## Schizosaccharomyces pombe mts2, 26S proteasome regulatory subunit 4 homolog [P36612]

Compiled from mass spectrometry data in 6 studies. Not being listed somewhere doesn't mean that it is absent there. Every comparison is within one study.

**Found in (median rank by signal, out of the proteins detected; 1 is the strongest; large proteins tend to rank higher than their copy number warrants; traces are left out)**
- cultured cells | rank 430 of 1800 (4 studies, 230 to 460)

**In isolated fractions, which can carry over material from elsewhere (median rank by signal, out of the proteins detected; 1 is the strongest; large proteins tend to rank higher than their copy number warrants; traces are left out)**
- cultured cells, culture medium | rank 310 of 2800 (1 study)

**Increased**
- thiamine (5 h, slp1 repression) vs 0 h, in fission yeast p41-nmt1:slp1 cells grown in EMM: 1.6x (n=4)
- thiamine (6 h, slp1 repression) vs 0 h, in fission yeast p41-nmt1:slp1 cells grown in EMM: 1.6x (n=4)

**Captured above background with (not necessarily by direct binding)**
- Epe1ΔN150-GFP pull-down vs untagged control, in anti-GFP pull-downs from Schizosaccharomyces pombe cells: 3.4x (n=3)